== Homo sapiens ZBTB8OS – Protein archease ==

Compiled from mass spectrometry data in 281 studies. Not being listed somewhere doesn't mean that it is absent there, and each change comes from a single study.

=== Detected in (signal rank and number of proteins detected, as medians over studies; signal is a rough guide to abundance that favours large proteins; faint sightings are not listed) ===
H4 neuroglioma cells: #500 of 3500 (1 study)
Ewing sarcoma cells: #1200 of 7300 (1 study)
blastocyst: #1600 of 5800 (1 study)
germinal vesicle oocytes: #1700 of 6000 (1 study)
Burkitt lymphoma tumor: #1500 of 4900 (1 study)
colon organoids: #1900 of 6800 (1 study)
2-cell embryo: #1800 of 6100 (1 study)
NBL-S cells: #1600 of 3900 (1 study)
neutrophils: #1800 of 5000 (1 study)
BT-20 cells: #1600 of 4000 (1 study)
iPSC-derived dopaminergic neurons: #2600 of 8800 (1 study)
kidney: #2200 of 6400 (1 study)
HMy2.C1R cells: #2500 of 7700 (1 study)
NLF cells: #1800 of 3600 (1 study)
MM.1S cells: #2600 of 7000 (3 studies, 2300 to 4900)
RPMI-8226 cells: #2500 of 6200 (2 studies, 1800 to 3200)
HCC1937 cells: #2100 of 4100 (1 study)
blood neutrophils: #2100 of 4000 (1 study)
2102Ep cells: #1900 of 3200 (1 study)
coronary artery smooth muscle cells: #2100 of 4000 (1 study)
MD55A3 cells: #3000 of 7700 (1 study)
LM2 cells: #3000 of 7400 (1 study)
gingival fibroblasts (Homo sapiens with Human alphaherpesvirus 1): #2500 of 5200 (1 study)
BeWo b30 cells: #2100 of 3400 (1 study)
OE19 cells: #2100 of 3200 (1 study)
glioma stem cells: #3000 of 7000 (1 study)
SK-N-BE(2)-C cells: #2500 of 4700 (1 study)
dermal fibroblasts: #3100 of 7100 (2 studies, 3000 to 3200)
stratum corneum: #2200 of 3500 (1 study)
monocytes: #2300 of 3900 (1 study)
A2780 cells: #3300 of 7600 (2 studies, 2700 to 3900)
hESC-derived organoids: #3200 of 7200 (1 study)
double-positive cells: #2900 of 5800 (1 study)
A431 cells: #3000 of 6200 (2 studies, 2100 to 3900)
T47D cells: #2800 of 5300 (2 studies, 1500 to 4100)
lymphoma cell lines: #3700 of 9100 (1 study)
Flp-In 293 cells: #3400 of 7700 (1 study)
MCF7 and T47D cells: #3400 of 7400 (1 study)
soleus muscle: #2400 of 3600 (1 study)
neurons: #3000 of 5800 (1 study)
RH36 cells: #2600 of 4300 (1 study)
mesangial cells: #3300 of 6800 (1 study)
PANC-1 cells: #3200 of 6600 (5 studies, 1100 to 4800)
MCF10A cells: #3600 of 8300 (2 studies, 3500 to 3800)
myocardium: #3100 of 6000 (1 study)
SUM159PT cells: #2900 of 5300 (1 study)
Huh7 cells: #3800 of 9000 (4 studies, 74 to 6400)
NT2-D1 cells: #2800 of 4800 (1 study)
mammary epithelial and breast cancer cell lines: #2700 of 4300 (1 study)
jejunal mucosa: #3300 of 6400 (1 study)
macrophages: #2500 of 3900 (1 study)
KM12SM cells: #3300 of 6700 (1 study)
RD cells: #3600 of 7700 (2 studies, 1700 to 5500)
Ramos cells: #3100 of 5500 (2 studies, 2300 to 3800)
K562 cells: #3500 of 7100 (13 studies, middle half 3200 to 4100)
LPS141 cells: #3800 of 8200 (1 study)
HEK293 Flp-In cells: #3800 of 8400 (1 study)
MDA-MB-415 cells: #2600 of 4000 (1 study)
skin-derived mast cells: #2700 of 4100 (1 study)
monocyte-derived macrophages: #3200 of 5700 (2 studies, 2800 to 3600)
MEG-01 cells: #3600 of 7300 (2 studies, 2400 to 4800)
Merkel cell carcinoma xenograft tumor (Homo sapiens with Mus musculus): #4300 of 11000 (1 study)
PC-3 cells: #4000 of 9000 (1 study)
T-ALL cells: #3700 of 7500 (1 study)
left ventricle: #3500 of 6700 (2 studies, 3200 to 3800)
jejunal enterocytes: #3400 of 6200 (1 study)
SK-OV-3 cells: #3000 of 4800 (1 study)
liver: #3100 of 5300 (5 studies, 2500 to 3700)
hepatocytes: #2900 of 4500 (1 study)
A549 cells: #3900 of 8100 (6 studies, 2100 to 5200)
AML cells: #3500 of 6600 (1 study)
H460 cells: #3500 of 6500 (1 study)
THP-1 cells: #3300 of 5900 (3 studies, 3000 to 4500)
IMR-90 cells: #3800 of 7500 (1 study)
cancer cell lines: #3600 of 6900 (2 studies, 3300 to 4000)
KM12C cells: #3600 of 6800 (1 study)
AGS cells: #3200 of 5300 (3 studies, 3100 to 4200)
QBI-293 cells: #3700 of 7000 (1 study)
trophectoderm-like cells: #4100 of 8600 (1 study)
AC16 cells: #3600 of 6500 (2 studies, 3000 to 4200)
UM-UC-3 cells: #3200 of 5200 (1 study)
MDA-MB-231 cells: #3400 of 5900 (4 studies, 2400 to 4300)
RCC4 cells: #3600 of 6300 (1 study)
HEK293T cells: #3800 of 7200 (17 studies, middle half 3300 to 4400)
HepAD38 cells: #3000 of 4400 (1 study)
BT-549 cells: #3800 of 7200 (2 studies, 3800 to 3900)
sperm: #3700 of 6800 (2 studies, 3000 to 4400)
foreskin fibroblasts: #3500 of 6000 (2 studies, 1900 to 5100)
WM239A cells: #3800 of 7200 (1 study)
telencephalic organoids: #3500 of 5900 (1 study)
peripheral blood mononuclear cells: #3600 of 6300 (2 studies, 3500 to 3700)
melanoma: #3900 of 7400 (2 studies, 3200 to 4600)
A375 cells: #3700 of 6500 (6 studies, 2500 to 5400)
NCI-H660 cells: #4500 of 9500 (1 study)
dental pulp stem cells: #3000 of 4400 (1 study)
Caco-2 cells: #3200 of 4800 (2 studies, 1700 to 4700)
leukemic stem/progenitor cells: #4100 of 7800 (1 study)
hTERT RPE-1 cells: #4200 of 7800 (2 studies, 3400 to 4900)
SEM cells: #4200 of 8100 (1 study)
OECM-1 cells: #3800 of 6700 (1 study)
MCF-7 cells: #4100 of 7400 (9 studies, middle half 3200 to 4700)
SW480 cells: #4300 of 8200 (4 studies, 3300 to 6200)
SKOV3-IP1 cells: #3800 of 6300 (1 study)
neural progenitor cells: #3900 of 6700 (2 studies, 2800 to 5000)
COR-L24 cells: #4400 of 8500 (1 study)
LNCaP cells: #4200 of 7700 (2 studies, 3800 to 4600)
prostate cancer cells: #4700 of 9600 (1 study)
colon cancer cells: #3800 of 6100 (1 study)
MV4-11 cells: #4000 of 6900 (2 studies, 3000 to 5000)
induced pluripotent stem cells: #4300 of 7900 (8 studies, middle half 3700 to 4700)
NCI-H2030 cells: #4400 of 7900 (1 study)
BLM cells: #4300 of 7700 (1 study)
HUVEC-CS cells: #3800 of 5900 (1 study)
HT-1080 cells: #4000 of 6600 (4 studies, 2900 to 5600)
SK-MEL-147 cells: #4400 of 8000 (1 study)
K029A cells: #4000 of 6600 (1 study)
colorectal tumor: #4500 of 8000 (2 studies, 4100 to 4800)
HCT-15 cells: #3700 of 5400 (1 study)
SK-MEL-2 cells: #4100 of 6600 (1 study)
cancer-associated fibroblasts: #4100 of 6700 (2 studies, 3900 to 4400)
TT cells: #4500 of 8100 (1 study)
iPSC-derived astrocytes (Homo sapiens with JC polyomavirus): #4400 of 7600 (1 study)
HAP1 cells: #4400 of 7600 (5 studies, 3900 to 5300)
H1299 cells: #4400 of 7500 (2 studies, 4300 to 4400)
SKM-1 cells: #3900 of 6000 (1 study)
HEK293 cells: #4500 of 7700 (14 studies, middle half 3400 to 5200)
liver metastasis: #4300 of 7000 (1 study)
HepG2 cells: #4700 of 8200 (8 studies, middle half 3500 to 5000)
EGI-1 cells: #3900 of 5800 (1 study)
mobilized peripheral blood CD34+ cells: #4700 of 8300 (1 study)
cholangiocytes: #4500 of 7500 (1 study)
HT-29 cells: #5000 of 9400 (2 studies, 4400 to 5700)
organotypic epidermis: #4300 of 6700 (1 study)
MFM223 and MDA-MB-231 cells: #4400 of 6900 (1 study)
PSN1 cells: #4900 of 8900 (1 study)
placenta barrier model: #4400 of 7000 (1 study)
22Rv1 cells: #4400 of 7000 (2 studies, 4300 to 4600)
NCI-H1975 cells: #4700 of 7900 (1 study)
breast: #4500 of 7300 (1 study)
DAOY cells: #4400 of 7000 (1 study)
iPSC-derived neurons: #4600 of 7600 (2 studies, 4500 to 4700)
embryoid bodies: #5200 of 9500 (1 study)
liver spheroids: #4100 of 5900 (1 study)
SW620 cells: #4600 of 7300 (2 studies, 4400 to 4800)
kidney tubular epithelial cells: #5200 of 9200 (1 study)
gastric cancer cell lines: #4700 of 7500 (1 study)
iPSC-derived cardiomyocytes: #5100 of 8800 (2 studies, 2700 to 7400)
pericytes (Homo sapiens with Human immunodeficiency virus 1 with Severe acute respiratory syndrome coronavirus 2): #4400 of 6500 (1 study)
H441 cells: #4800 of 7700 (2 studies)
HPAC cells: #4300 of 6100 (1 study)
pericytes (Homo sapiens with Severe acute respiratory syndrome coronavirus 2): #4400 of 6500 (1 study)
U2OS cells: #4800 of 7600 (3 studies, 3400 to 5700)
BT-474 cells: #4900 of 8000 (2 studies, 3100 to 6700)
U-87 MG cells: #4900 of 7900 (2 studies)
GAMG cells: #4800 of 7400 (1 study)
Jurkat cells: #4900 of 7500 (5 studies, 4200 to 5500)
Calu-3 cells (Homo sapiens with Severe acute respiratory syndrome coronavirus 2): #4900 of 7500 (2 studies, 4800 to 5000)
SH-SY5Y cells: #4900 of 7500 (8 studies, middle half 4300 to 5100)
DLD-1 cells: #5500 of 9300 (2 studies, 4800 to 6200)
liver endothelial cells: #5200 of 8400 (1 study)
iPSC-derived neuronal cells: #5000 of 7600 (1 study)
SK-N-BE(2) cells: #5000 of 7600 (1 study)
T-REx-293 cells: #5400 of 8900 (1 study)
synovial membrane: #4800 of 7000 (1 study)
induced neurons: #5300 of 8700 (2 studies, 4700 to 5900)
RKO cells: #4900 of 7300 (1 study)
endothelial colony forming cells: #5200 of 8300 (1 study)
osteosarcoma cells: #4800 of 7100 (1 study)
MDA-MB-468 cells: #5400 of 8800 (2 studies, 4700 to 6100)
embryonic stem cells: #5500 of 9000 (3 studies, 2700 to 6100)
MIA PaCa-2 cells: #5100 of 7700 (2 studies, 4600 to 5600)
aortic endothelial cells: #5400 of 8600 (1 study)
OCI-Ly1 cells: #5200 of 7900 (1 study)
SW1463 cells: #5500 of 8600 (1 study)
blood outgrowth endothelial cells: #5400 of 8300 (1 study)
EA.hy926 cells: #5300 of 7900 (2 studies, 4700 to 5900)
1321N1 cells: #6200 of 11000 (1 study)
cardiac endothelial cells: #5500 of 8400 (1 study)
HaCaT cells: #5700 of 9000 (2 studies, 5600 to 5800)
HCT116 cells: #5600 of 8500 (6 studies, 3500 to 6500)
HUVEC: #5600 of 8500 (1 study)
LS180 cells: #6300 of 11000 (1 study)
kidney endothelial cells: #5600 of 8500 (1 study)
JJN-3 cells: #5600 of 8400 (1 study)
HFFF-TERT fibroblasts (Homo sapiens with Human betaherpesvirus 5): #5400 of 7800 (1 study)
lung endothelial cells: #5700 of 8500 (1 study)
cultured cancer cells: #5600 of 8300 (1 study)
brain endothelial cells: #5700 of 8500 (1 study)
SNU-C5 cells (Homo sapiens with Escherichia coli): #6200 of 9100 (1 study)
SK-MEL-28 cells: #6900 of 11000 (1 study)

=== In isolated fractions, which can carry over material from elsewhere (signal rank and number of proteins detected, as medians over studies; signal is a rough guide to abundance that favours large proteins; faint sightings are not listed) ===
engineered vascular tissue, ECM-enriched extract (guanidine): #440 of 7800 (1 study)
engineered vascular tissue, soluble extract: #560 of 8100 (1 study)
HT-29 cells, extracellular vesicles: #380 of 2300 (1 study)
HT-29 cells, culture medium: #430 of 2200 (1 study)
SW480 cells, culture medium: #940 of 5100 (1 study)
IMR-90 cells, soluble fraction: #1100 of 7100 (1 study)

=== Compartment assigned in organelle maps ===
cytosol: NCI-H1975 cells, U2OS cells, HEK293 cells
cytosol, including cytoskeleton: U251 cells

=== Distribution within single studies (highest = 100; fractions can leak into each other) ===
CCRF-SB cells 100, COG-LL-356h cells 96, BE-13 cells 94, MN-60 cells 90, down to 380 cells 27
COR-L24 cells 100, TT cells 83, SU.86.86 cells 17
Hep3B cells 100, SNU-387 cells 86, HuH-1 cells 79, HuH-6 cells 76, down to PH5CH hepatocytes 28
SK-MEL-2 cells 100, LPS141 cells 96, A431 cells 87, NCI-H2030 cells 64, down to K562 cells 32
PANC-1 cells 100, HPAC cells 50, AsPC-1 cells 5, Panc 10.05 cells 4, down to MIA PaCa-2 cells 1
Hep3B cells 100, SNU-387 cells 85, HuH-1 cells 79, Huh-6 cells 76, down to PH5CH cells 28

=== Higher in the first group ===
22Rv1 prostate cancer cells vs benign RWPE-1 cells, both in MEM, in human 22Rv1 prostate cancer cells vs human RWPE-1 benign prostate epithelial cells: 1.6-fold (n=3)
Torin vs DMSO, in cultured human cells (FamC set): 1.4-fold (n=4)
USP18 knockout vs wild type, both treated with IFN, in human HAP1 cells: quantified only in KO + IFN (n=3)
MG132 vs DMSO in complete medium, in human HEK293T cells: 1.9-fold (n=4)
MG132 vs DMSO in cysteine-free medium, in human HEK293T cells: 3-fold (n=4)
MLN4924 vs DMSO in cysteine-free medium, in human HEK293T cells: 2.2-fold (n=4)
14 days on 2D polystyrene vs day 0, in CD34-positive hematopoietic stem cells from mobilized peripheral blood of healthy donors, expanded in vitro: 3.3-fold (n=4)
HNF4A DNA-binding domain deletion vs wild type, at day 16, in immature hepatocytes (day 16 of differentiation) derived from human embryonic stem cells: 1.5-fold (n=4)
differentiation day 4 (96 h) vs proliferating myoblasts (day -1), in immortalized human KM155C25 skeletal muscle satellite cells: 1.3-fold (n=3)
LNCaP prostate cancer cells vs benign RWPE-1 cells, both in MEM, in human LNCaP prostate cancer cells vs human RWPE-1 benign prostate epithelial cells: 2.3-fold (n=3)
10 µM TBBPA vs DMSO (8 days), in in vitro differentiated human SGBS adipocytes: 1.8-fold (n=4)
differentiation for 10 days vs undifferentiated, wild type, in human SH-SY5Y neuroblastoma cells: 1.8-fold (n=3)
MVA infection (12 h) vs mock-infected (12 h), in PMA-differentiated human THP-1 macrophages: 1.3-fold (n=2)
etoposide-resistant WERI-ETOR vs parental WERI-RB1, in human WERI-RB1 retinoblastoma cells: 1.9-fold (n=5)

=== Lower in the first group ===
TNFa-mix vs untreated, in human Caco-2 cells: quantified only in untreated (n=6)
Torin plus ATR inhibitor vs Torin alone, in cultured human cells (FamC set): 1.4-fold (n=4)
CB039 (24 h) vs DMSO, in human HCT-116 colon cancer cells: 1.7-fold (n=4)
indisulam (24 h) vs DMSO, in human HCT116 cells: 1.9-fold (n=6)
OX40L overexpression vs wild type, in human HEK293T cells: 1.6-fold (n=4)
chronic heat stress 39 °C for 1 day vs 37 °C, Hsp90α knockout, in human HEK293T cells: 3.2-fold (n=3)
cysteine-free medium vs complete medium (24 h), in human HEK293T cells: 2-fold (n=4)
PRMT6 knockout vs none, both in JMJD5 knockout cells, in human HepG2 cells: 1.7-fold (n=3)
day 17 of differentiation vs day 0, in human induced pluripotent stem cells differentiated into keratinocytes in culture: 1.7-fold (n=5)
activation for 18 h vs unstimulated, in human Jurkat T cells: 2.1-fold (n=3)
chronic BRAF-inhibitor resistant vs parental, both DMSO-treated, in human K029A melanoma cells: 1.5-fold (n=3)
lymphocyte-rich hepatocellular carcinoma vs adjacent normal tissue, in formalin-fixed paraffin-embedded liver tissue from patients with hepatocellular carcinoma: 1.5-fold (n=13)
long-term estrogen deprivation vs parental regular medium, in human MCF7 breast cancer cells: 1.8-fold (n=3)
100 nM crenolanib vs DMSO control, in human MOLM-14 acute myeloid leukemia cells: 1.4-fold (n=3)
STAU1 knockdown vs control, in human RD embryonal rhabdomyosarcoma cells: 2.8-fold (n=3)
retinoic acid in 10% FBS for 6 days vs undifferentiated, in human SH-SY5Y neuroblastoma cells: 1.9-fold (n=3)
reconditioning with whole blood vs decellularized, in tissue-engineered human veins: 1.7-fold (n=15)

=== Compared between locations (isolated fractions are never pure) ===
nucleus vs cytosol, resting cells, in Homo sapiens CD4+ T cells: 4.7-fold lower (n=3)
membrane/organelle fraction vs cytosol, resting cells, in Homo sapiens CD4+ T cells: 3.7-fold lower (n=3)
nucleus vs cytoplasm in mock-infected cells, in Homo sapiens cultured cells: 7.4-fold higher (n=4)
HepG2 cells vs PH5CH hepatocytes, in Homo sapiens: 1.8-fold higher (n=3)
HUVECs vs iPSCs, in Homo sapiens: 6.9-fold lower (n=3)